Title: Cholestenone

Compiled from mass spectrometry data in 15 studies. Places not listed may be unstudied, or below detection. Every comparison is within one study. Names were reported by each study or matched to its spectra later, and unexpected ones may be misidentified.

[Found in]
blood plasma (Homo sapiens) — 4 studies
liver (Mus musculus) — 3 studies
blood serum (Mus musculus) — 2 studies
blood plasma (Bos taurus) — 1 study
uterine fluid (Bos taurus) — 1 study
liver (Homo sapiens) — 1 study
feces (Homo sapiens) — 1 study
HEK293 cells (Homo sapiens) — 1 study
bone marrow-derived macrophages (Mus musculus) — 1 study
RAW264.7 cells (Mus musculus) — 1 study
heart (Mus musculus) — 1 study
cerebral cortex (Mus musculus) — 1 study
feces (Mus musculus) — 1 study
feces (microbial community with Homo sapiens) — 1 study

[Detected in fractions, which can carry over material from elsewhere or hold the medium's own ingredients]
RAW264.7 cells, dense microsomes (Mus musculus) — 1 study
RAW264.7 cells, mitochondria (Mus musculus) — 1 study
RAW264.7 cells, nucleus (Mus musculus) — 1 study
RAW264.7 cells, plasma membrane (Mus musculus) — 1 study

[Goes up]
specific-pathogen-free microbiota vs germ-free — feces of adult C57BL/6 mice — 4.6× (n=6)

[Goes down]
Crohn's disease vs non-IBD controls — human stool samples — 9.7× (n=56)